**Bos taurus FAM120A (Constitutive coactivator of PPAR-gamma-like protein 1)**

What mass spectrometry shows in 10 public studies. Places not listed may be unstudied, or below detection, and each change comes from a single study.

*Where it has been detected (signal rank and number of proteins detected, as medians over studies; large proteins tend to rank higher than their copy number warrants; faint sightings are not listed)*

- kidney [#650 of 5200 (1 study)]
- arcuate nucleus [#1100 of 4300 (1 study)]
- MDBK cells [#1100 of 3100 (1 study)]
- MDBK cells (Bos taurus with Caprine alphaherpesvirus 1) [#1100 of 3100 (1 study)]
- granulosa cells [#1300 of 4100 (1 study)]
- anterior pituitary [#1400 of 3800 (1 study)]
- rumen epithelium [#1400 of 3000 (1 study)]
- cumulus cells [#1200 of 2100 (1 study)]
- testis [#1800 of 4400 (1 study)]
- myoblasts [#2200 of 4800 (1 study)]

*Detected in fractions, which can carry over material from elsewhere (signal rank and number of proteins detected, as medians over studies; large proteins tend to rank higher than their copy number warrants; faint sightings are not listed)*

- uterine fluid, extracellular vesicles [#180 of 1200 (1 study)]